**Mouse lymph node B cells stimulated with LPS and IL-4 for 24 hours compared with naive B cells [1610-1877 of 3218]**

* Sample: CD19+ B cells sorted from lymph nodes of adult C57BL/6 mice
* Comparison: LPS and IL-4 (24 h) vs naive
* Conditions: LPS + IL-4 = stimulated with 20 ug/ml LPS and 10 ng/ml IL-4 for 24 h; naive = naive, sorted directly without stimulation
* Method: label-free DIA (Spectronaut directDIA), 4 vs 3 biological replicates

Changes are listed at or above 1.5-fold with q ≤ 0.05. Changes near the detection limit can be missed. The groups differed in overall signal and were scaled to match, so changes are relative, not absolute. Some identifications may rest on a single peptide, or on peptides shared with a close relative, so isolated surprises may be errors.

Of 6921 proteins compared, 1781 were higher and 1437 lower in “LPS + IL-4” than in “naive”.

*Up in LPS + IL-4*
von Hippel-Lindau disease tumor suppressor (Vhl): 2.4x; SH3KBP1-binding protein 1 (Shkbp1): 2.4x; Disintegrin and metalloproteinase domain-containing protein 9 (Adam9): 2.4x; tRNA (32-2'-O)-methyltransferase regulator THADA (Thada): 2.4x; Nucleoside diphosphate kinase B (Nme2): 2.4x; Huntingtin-interacting protein K (Hypk): 2.4x; Inositol-3-phosphate synthase 1 (Isyna1): 2.4x; Coronin-2A (Coro2a): 2.4x; Protein ABHD13 (Abhd13): 2.4x; DnaJ homolog subfamily A member 4 (Dnaja4): 2.4x; Delta-1-pyrroline-5-carboxylate synthase (Aldh18a1): 2.4x; Eukaryotic translation initiation factor 2 subunit 1 (Eif2s1): 2.4x; Large ribosomal subunit protein bL17m (Mrpl17): 2.4x; Large ribosomal subunit protein eL6 (Rpl6): 2.4x; Periodic tryptophan protein 1 homolog (Pwp1): 2.4x; Small ribosomal subunit protein uS9 (Rps16): 2.4x; E3 ubiquitin-protein ligase RNF115 (Rnf115): 2.4x; Small ribosomal subunit protein mS22 (Mrps22): 2.4x; Large ribosomal subunit protein eL28 (Rpl28): 2.4x; Caskin-2 (Caskin2): 2.4x.
Elongation factor 2 (Eef2): 2.4x; Small ribosomal subunit protein uS10m (Mrps10): 2.4x; Ubiquitin-ribosomal protein eS31 fusion protein (Rps27a): 2.4x; Ran-specific GTPase-activating protein (Ranbp1): 2.4x; Importin-5 (Ipo5): 2.4x; H(+)/Cl(-) exchange transporter 3 (Clcn3): 2.4x; Small ribosomal subunit protein eS4 (Rps4x): 2.4x; Small ribosomal subunit protein eS27 (Rps27): 2.4x; Ras GTPase-activating protein 4 (Rasa4): 2.4x; DNA repair protein XRCC4 (Xrcc4): 2.4x; Ubiquitin-conjugating enzyme E2 J1 (Ube2j1): 2.4x; Bifunctional phosphoribosylaminoimidazole carboxylase/phosphoribosylaminoimidazole succinocarboxamide synthetase (Paics): 2.4x; Large ribosomal subunit protein uL3m (Mrpl3): 2.4x; Stress-70 protein, mitochondrial (Hspa9): 2.4x; Ubiquitin-associated protein 2-like (Ubap2l): 2.4x; Lipase maturation factor 2 (Lmf2): 2.4x; Catenin alpha-1 (Ctnna1): 2.4x; Endoplasmic reticulum chaperone BiP (Hspa5): 2.4x; 40S small subunit processome assembly factor 1 (Fsaf1): 2.4x; Armadillo repeat-containing protein 5 (Armc5): 2.4x.
Protein sel-1 homolog 1 (Sel1l): 2.3x; Small ribosomal subunit protein uS12m (Mrps12): 2.3x; N-alpha-acetyltransferase 15, NatA auxiliary subunit (Naa15): 2.3x; Golgi membrane protein 1 (Golm1): 2.3x; Tumor necrosis factor receptor superfamily member 5 (Cd40): 2.3x; Small ribosomal subunit protein RACK1 (Rack1): 2.3x; Phosphorylated adapter RNA export protein (Phax): 2.3x; Synaptophysin-like protein 1 (Sypl1): 2.3x; Regulator of nonsense transcripts 1 (Upf1): 2.3x; Large ribosomal subunit protein uL24 (Rpl26): 2.3x; Eukaryotic translation initiation factor 3 subunit B (Eif3b): 2.3x; Krueppel-like factor 16 (Klf16): 2.3x; Staphylococcal nuclease domain-containing protein 1 (Snd1): 2.3x; Threonylcarbamoyl-AMP synthase (Yrdc): 2.3x; Eukaryotic translation initiation factor 2 subunit 2 (Eif2s2): 2.3x; Fanconi anemia group I protein homolog (Fanci): 2.3x; Q3RDD domain-containing protein (Fam8a1): 2.3x; E3 ubiquitin-protein ligase HERC2 (Herc2): 2.3x; Histone acetyltransferase type B catalytic subunit (Hat1): 2.3x; Protein YIPF3 (Yipf3): 2.3x.
Protein Jade-1 (Jade1): 2.3x; Plastin-3 (Pls3): 2.3x; Mitochondrial ribosome-associated GTPase 1 (Mtg1): 2.3x; Sodium/potassium-transporting ATPase subunit beta-3 (Atp1b3): 2.3x; FK506-binding protein-like (Fkbpl): 2.3x; Myoferlin (Myof): 2.3x; Polycomb group RING finger protein 6 (Pcgf6): 2.3x; Serine-threonine kinase receptor-associated protein (Strap): 2.3x; Raftlin (Rftn1): 2.3x; Lysine-specific demethylase 5C (Kdm5c): 2.3x; Protein LLP homolog (Llph): 2.3x; YTH domain-containing family protein 1 (Ythdf1): 2.3x; HIG1 domain family member 1A, mitochondrial (Higd1a): 2.3x; Vesicle transport through interaction with t-SNAREs homolog 1A (Vti1a): 2.3x; Gamma-secretase subunit APH-1A (Aph1a): 2.3x; Large ribosomal subunit protein uL11 (Rpl12): 2.3x; WD repeat-containing protein 74 (Wdr74): 2.3x; Ribosome biogenesis protein SLX9 homolog (Slx9): 2.3x; Cytosolic Fe-S cluster assembly factor NUBP1 (Nubp1): 2.3x; Heat shock protein 75 kDa, mitochondrial (Trap1): 2.3x.
Telomere length regulation protein TEL2 homolog (Telo2): 2.3x; Geranylgeranyl transferase type-2 subunit beta (Rabggtb): 2.3x; Lipoma-preferred partner homolog (Lpp): 2.3x; Signal peptide peptidase-like 2A (Sppl2a): 2.3x; Cytoplasmic dynein 1 light intermediate chain 2 (Dync1li2): 2.3x; RecQ-mediated genome instability protein 1 (Rmi1): 2.3x; Zinc finger CCCH domain-containing protein 8 (Zc3h8): 2.3x; Lipoyl synthase, mitochondrial (Lias): 2.3x; Neurobeachin-like protein 2 (Nbeal2): 2.3x; MICOS complex subunit Mic25 (Chchd6): 2.3x; RNA exonuclease 1 homolog (Rexo1): 2.3x; Peptidyl-prolyl cis-trans isomerase FKBP8 (Fkbp8): 2.3x; Ubiquitin carboxyl-terminal hydrolase 16 (Usp16): 2.3x; Proteasome assembly chaperone 2 (Psmg2): 2.3x; Nicotinamide phosphoribosyltransferase (Nampt): 2.3x; Hsp70-binding protein 1 (Hspbp1): 2.3x; DNA-directed RNA polymerases I and III subunit RPAC2 (Polr1d): 2.3x; Small ribosomal subunit protein bS6m (Mrps6): 2.3x; DNA-directed RNA polymerase III subunit RPC5 (Polr3e): 2.3x; Pyruvate carboxylase, mitochondrial (Pc): 2.3x.
3'-5' exoribonuclease 1 (Eri1): 2.3x; Short transient receptor potential channel 4-associated protein (Trpc4ap): 2.3x; Mevalonate kinase (Mvk): 2.3x; Exocyst complex component 6B (Exoc6b): 2.3x; B2DNA-directed RNA polymerase subunit (Polr3a): 2.3x; Phosphatidylinositol-3,5-bisphosphate 3-phosphatase MTMR4 (Mtmr4): 2.3x; General transcription factor IIE subunit 2 (Gtf2e2): 2.3x; Large ribosomal subunit protein eL42 (Rpl36a): 2.3x; Golgi-associated plant pathogenesis-related protein 1 (Glipr2): 2.2x; Large ribosomal subunit protein eL8 (Rpl7a): 2.2x; D-beta-hydroxybutyrate dehydrogenase, mitochondrial (Bdh1): 2.2x; Mitochondrial tRNA methylthiotransferase CDK5RAP1 (Cdk5rap1): 2.2x; Notchless protein homolog 1 (Nle1): 2.2x; Zinc finger CCCH domain-containing protein 15 (Zc3h15): 2.2x; Sarcoplasmic/endoplasmic reticulum calcium ATPase 2 (Atp2a2): 2.2x; Dynein axonemal assembly factor 5 (Dnaaf5): 2.2x; Ankyrin repeat domain-containing protein 49 (Ankrd49): 2.2x; Ig gamma-1 chain C region secreted form (Ighg1): 2.2x; Programmed cell death protein 2 (Pdcd2): 2.2x; Trimethylguanosine synthase (Tgs1): 2.2x.
Thioredoxin domain-containing protein 16 (Txndc16): 2.2x; Cytochrome c oxidase subunit 7A2-like, mitochondrial (Cox7a2l): 2.2x; Protein FAM98A (Fam98a): 2.2x; Protein disulfide-isomerase A6 (Pdia6): 2.2x; Retinol dehydrogenase 11 (Rdh11): 2.2x; Eukaryotic translation elongation factor 1 epsilon-1 (Eef1e1): 2.2x; Double-stranded RNA-binding protein Staufen homolog 1 (Stau1): 2.2x; Zinc finger FYVE domain-containing protein 16 (Zfyve16): 2.2x; Large ribosomal subunit protein uL6 (Rpl9): 2.2x; Tyrosine-protein kinase JAK2 (Jak2): 2.2x; Mothers against decapentaplegic homolog 1 (Smad1): 2.2x; Glutamine--fructose-6-phosphate aminotransferase [isomerizing] 1 (Gfpt1): 2.2x; Small ribosomal subunit protein eS26 (Rps26): 2.2x; Transcription factor 4 (Tcf4): 2.2x.

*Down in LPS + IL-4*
B-cell scaffold protein with ankyrin repeats (Bank1): 2x; Polyamine deacetylase HDAC10 (Hdac10): 2x; Estradiol 17-beta-dehydrogenase 11 (Hsd17b11): 2x; Charged multivesicular body protein 1B1 (Chmp1b1): 2x; Medium-chain acyl-CoA ligase ACSF2, mitochondrial (Acsf2): 2x; Coactosin-like protein (Cotl1): 2x; Tumor necrosis factor alpha-induced protein 8 (Tnfaip8): 2x; U6 snRNA-associated Sm-like protein LSm4 (Lsm4): 2x; Synaptic vesicle membrane protein VAT-1 homolog (Vat1): 2x; Adenylosuccinate synthetase isozyme 1 (Adss1): 2x; Pro-cathepsin H (Ctsh): 1.9x; Death-associated protein kinase 3 (Dapk3): 1.9x; Damage-control phosphatase ARMT1 (Armt1): 1.9x; CTP synthase 2 (Ctps2): 1.9x; Protein C-ets-1 (Ets1): 1.9x; Heterogeneous nuclear ribonucleoprotein U-like protein 1 (Hnrnpul1): 1.9x; E3 ubiquitin-protein ligase TRIM65 (Trim65): 1.9x; Histone H1.5 (H1-5): 1.9x; Tetraspanin-13 (Tspan13): 1.9x; Phosphatidylinositide phosphatase SAC2 (Inpp5f): 1.9x; Cytochrome b-245 chaperone 1 (Cybc1): 1.9x; Selenide, water dikinase 2 (Sephs2): 1.9x; Myc-associated zinc finger protein (Maz): 1.9x; Oxaloacetate tautomerase Fahd2a, mitochondrial (Fahd2a): 1.9x; CUGBP Elav-like family member 2 (Celf2): 1.9x; UMP-CMP kinase (Cmpk1): 1.9x; Coronin-1B (Coro1b): 1.9x; DENN domain-containing protein 3 (Dennd3): 1.9x; CapZ-interacting protein (Rcsd1): 1.9x.
Protein-tyrosine kinase 2-beta (Ptk2b): 1.9x; Pleckstrin homology domain-containing family M member 1 (Plekhm1): 1.9x; Protein argonaute-1 (Ago1): 1.9x; Intermembrane lipid transfer protein VPS13C (Vps13c): 1.9x; Dual specificity mitogen-activated protein kinase kinase 3 (Map2k3): 1.9x; Tensin-3 (Tns3): 1.9x; Raftlin-2 (Rftn2): 1.9x; Rho-related GTP-binding protein RhoF (Rhof): 1.9x; Apoptosis-associated speck-like protein containing a CARD (Pycard): 1.9x; Protein NipSnap homolog 1 (Nipsnap1): 1.9x; E3 ubiquitin-protein ligase RNF146 (Rnf146): 1.9x; NAD(P)H-hydrate epimerase (Naxe): 1.9x; Mth938 domain-containing protein (Aamdc): 1.9x; Carnitine O-acetyltransferase (Crat): 1.9x; Malonyl-CoA decarboxylase, mitochondrial (Mlycd): 1.9x; Inositol monophosphatase 1 (Impa1): 1.9x; H(+)/Cl(-) exchange transporter 7 (Clcn7): 1.9x; Transcription factor Sp3 (Sp3): 1.9x; Signal-induced proliferation-associated protein 1 (Sipa1): 1.9x; cAMP-dependent protein kinase catalytic subunit PRKX (Prkx): 1.9x; Biotin--protein ligase (Hlcs): 1.9x; Leucine-rich repeat serine/threonine-protein kinase 1 (Lrrk1): 1.9x; Uridine diphosphate glucose pyrophosphatase NUDT14 (Nudt14): 1.9x; Annexin A6 (Anxa6): 1.9x; Glutamine amidotransferase-like class 1 domain-containing protein 3, mitochondrial (Gatd3): 1.9x; Transaldolase (Taldo1): 1.9x; Ninein (Nin): 1.9x; Cordon-bleu protein-like 1 (Cobll1): 1.9x; D3Heterogeneous nuclear ribonucleoprotein H3 (Hnrnph3): 1.9x.
Tyrosine-protein kinase ABL1 (Abl1): 1.9x; Spindle and centriole-associated protein 1 (Spice1): 1.9x; PAN2-PAN3 deadenylation complex catalytic subunit Pan2 (Pan2): 1.9x; Phosphofurin acidic cluster sorting protein 1 (Pacs1): 1.9x; EKC/KEOPS complex subunit Tp53rkb (Tp53rkb): 1.9x; Epsin-1 (Epn1): 1.9x; Cell cycle checkpoint protein RAD1 (Rad1): 1.9x; Cyclin-dependent kinase 19 (Cdk19): 1.9x; Beta-2-microglobulin (B2m): 1.9x; 3-oxoacyl-[acyl-carrier-protein] synthase, mitochondrial (Oxsm): 1.9x; Aldehyde dehydrogenase family 3 member A2 (Aldh3a2): 1.9x; Annexin A11 (Anxa11): 1.9x; Ragulator complex protein LAMTOR5 (Lamtor5): 1.9x; Endoplasmic reticulum resident protein 29 (Erp29): 1.9x; G5Aldo-keto reductase family 1, member B10 (aldose reductase) (Akr1b10): 1.9x; Formin-like protein 1 (Fmnl1): 1.9x; Rab GDP dissociation inhibitor alpha (Gdi1): 1.9x; Echinoderm microtubule-associated protein-like 4 (Eml4): 1.9x; U6 snRNA phosphodiesterase 1 (Usb1): 1.9x; Protein unc-13 homolog D (Unc13d): 1.9x; Zinc finger MYND domain-containing protein 11 (Zmynd11): 1.9x; Vacuolar protein sorting-associated protein 41 homolog (Vps41): 1.9x; Acidic leucine-rich nuclear phosphoprotein 32 family member A (Anp32a): 1.9x; E9Q6Utrophin (Utrn): 1.9x; Carnitine O-palmitoyltransferase 2, mitochondrial (Cpt2): 1.9x; N-acetyl-D-glucosamine kinase (Nagk): 1.9x; Non-lysosomal glucosylceramidase (Gba2): 1.9x; Sideroflexin-2 (Sfxn2): 1.9x; High mobility group protein B1 (Hmgb1): 1.9x.
NFATC2-interacting protein (Nfatc2ip): 1.9x; Murinoglobulin-1 (Mug1): 1.9x; Tetratricopeptide repeat protein 14 (Ttc14): 1.9x; GATOR2 complex protein WDR24 (Wdr24): 1.9x; Macrophage-capping protein (Capg): 1.9x; Echinoderm microtubule-associated protein-like 3 (Eml3): 1.9x; DNA repair endonuclease XPF (Ercc4): 1.9x; Breast cancer metastasis-suppressor 1-like protein (Brms1l): 1.9x; Polypyrimidine tract-binding protein 3 (Ptbp3): 1.9x; DENN domain-containing protein 1C (Dennd1c): 1.9x; Albumin (Alb): 1.9x; WD repeat-containing protein 7 (Wdr7): 1.9x; MOB kinase activator 3A (Mob3a): 1.9x; GPI ethanolamine phosphate transferase 1 (Pign): 1.9x; Hormone-sensitive lipase (Lipe): 1.9x; Nuclear transcription factor Y subunit alpha (Nfya): 1.9x; Protein tyrosine phosphatase type IVA 2 (Ptp4a2): 1.9x; Phosphatidylinositol 3-kinase regulatory subunit alpha (Pik3r1): 1.9x; NADH dehydrogenase (ubiquinone) complex I, assembly factor 6 (Ndufaf6): 1.9x; THO complex subunit 4 (Alyref): 1.9x; Syntaxin-16 (Stx16): 1.9x; Phagosome assembly factor 1 (Phaf1): 1.9x; SH3 domain-containing kinase-binding protein 1 (Sh3kbp1): 1.8x; Purine nucleoside phosphorylase (Pnp): 1.8x; DENN domain-containing protein 2D (Dennd2d): 1.8x; Selenide, water dikinase 1 (Sephs1): 1.8x; RNA binding motif protein, X-linked-like-1 (Rbmxl1): 1.8x; DENN domain-containing protein 5B (Dennd5b): 1.8x; Protein KHNYN (Khnyn): 1.8x.
Interferon-activable protein 204 (Ifi204): 1.8x; Putative protein-lysine deacylase ABHD14B (Abhd14b): 1.8x; Early estrogen-induced gene 1 protein (Eeig1): 1.8x; Delta(14)-sterol reductase LBR (Lbr): 1.8x; Beta-2-glycoprotein 1 (Apoh): 1.8x; Glutamine amidotransferase-like class 1 domain-containing protein 1 (Gatd1): 1.8x; Malonate--CoA ligase ACSF3, mitochondrial (Acsf3): 1.8x; Cold-inducible RNA-binding protein (Cirbp): 1.8x; Bifunctional 3'-5' exonuclease/ATP-dependent helicase WRN (Wrn): 1.8x; Actin-binding LIM protein 1 (Ablim1): 1.8x; Ras GTPase-activating protein 3 (Rasa3): 1.8x; Methylcrotonoyl-CoA carboxylase beta chain, mitochondrial (Mccc2): 1.8x; Voltage-gated potassium channel subunit beta-2 (Kcnab2): 1.8x; GTP:AMP phosphotransferase AK3, mitochondrial (Ak3): 1.8x; ICOS ligand (Icoslg): 1.8x; LIM domain-containing protein 2 (Limd2): 1.8x; DENN domain-containing protein 5A (Dennd5a): 1.8x; Acyl-coenzyme A thioesterase 2, mitochondrial (Acot2): 1.8x.